## Rattus norvegicus Pik3ip1, Phosphoinositide-3-kinase-interacting protein 1

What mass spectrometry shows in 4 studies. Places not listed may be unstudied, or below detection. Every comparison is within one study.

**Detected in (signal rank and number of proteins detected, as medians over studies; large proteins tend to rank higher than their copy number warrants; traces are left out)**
• cerebrospinal fluid: rank 320 of 990 (1 study)
• right atrium: rank 4000 of 5700 (1 study)

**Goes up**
• membrane-enriched fraction of rat L6 myoblast cell line differentiated into myotubes | 3 days of differentiation vs undifferentiated myoblasts | 2.2x (n=3)
• membrane-enriched fraction of rat L6 myoblast cell line differentiated into myotubes | 7-day myotubes vs undifferentiated myoblasts | 4.9x (n=3)

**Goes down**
• neonatal rat ventricular myocytes in culture | Tbx18 transduction vs GFP transduction | 1.4x (n=5)